## Hp1bp3 – Heterochromatin protein 1-binding protein 3 in Cricetulus griseus

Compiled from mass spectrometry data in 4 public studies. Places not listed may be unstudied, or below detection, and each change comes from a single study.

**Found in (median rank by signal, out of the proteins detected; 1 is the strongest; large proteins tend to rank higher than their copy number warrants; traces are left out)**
CHO-K1GS cells [rank 330 of 4700 (1 study)]
CHO-K1 cells [rank 800 of 4400 (3 studies, 550 to 820)]

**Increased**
CHO-K1 suspension cells from bioreactor cultures | late death phase vs logarithmic phase | 4.7× (n=2)